Title: PA14_49900 – Probable outer membrane protein in Pseudomonas aeruginosa

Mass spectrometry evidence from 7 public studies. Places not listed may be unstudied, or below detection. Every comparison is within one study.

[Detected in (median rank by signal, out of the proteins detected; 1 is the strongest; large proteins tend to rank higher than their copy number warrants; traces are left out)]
* cultured cells; no. 760 of 2500 (6 studies, 370 to 1300)

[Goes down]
* nutrient-replete growth vs 48 h nitrogen starvation — Pseudomonas aeruginosa UCBPP-PA14 cells in MOPS minimal medium — 4.8× (n=4)
* 3 h vs 1 h of growth — Pseudomonas aeruginosa PA14 liquid cultures — 2× (n=4)